== Rattus norvegicus Ankyrin repeat domain 63 (Ankrd63) ==

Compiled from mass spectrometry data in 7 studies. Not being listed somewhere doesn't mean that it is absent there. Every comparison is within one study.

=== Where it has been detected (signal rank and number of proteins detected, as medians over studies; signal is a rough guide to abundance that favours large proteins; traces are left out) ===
  nucleus accumbens  no. 1500 of 5900 (2 studies, 920 to 2000)
  hippocampus  no. 3200 of 8000 (3 studies, 2700 to 5100)

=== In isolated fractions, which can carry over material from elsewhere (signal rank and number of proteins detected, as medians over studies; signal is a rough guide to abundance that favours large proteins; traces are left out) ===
  striatum, membranes  no. 580 of 2400 (1 study)

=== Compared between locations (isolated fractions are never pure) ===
  Rattus norvegicus brain; synaptic vesicle fraction vs synaptosome fraction: 2.8-fold higher (n=3)